Title: ECI1 (Enoyl-CoA delta isomerase 1) in Equus caballus [A0A9L0T0L9]

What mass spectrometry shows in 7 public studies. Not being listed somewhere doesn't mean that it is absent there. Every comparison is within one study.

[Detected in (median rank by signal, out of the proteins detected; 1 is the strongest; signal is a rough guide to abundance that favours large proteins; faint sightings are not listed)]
left ventricle | no. 290 of 3600 (2 studies, 150 to 430)
right ventricle | no. 380 of 4600 (1 study)
right atrium | no. 360 of 3900 (2 studies, 270 to 460)
left atrium | no. 440 of 3100 (3 studies, 290 to 600)
endometrium | no. 620 of 2000 (1 study)
superficial digital flexor tendon | no. 1000 of 4600 (1 study)
common digital extensor tendon | no. 940 of 3800 (1 study)
deep digital flexor tendon | no. 950 of 3900 (1 study)
articular cartilage | no. 1200 of 3000 (1 study)
myofibroblasts | no. 1900 of 3200 (1 study)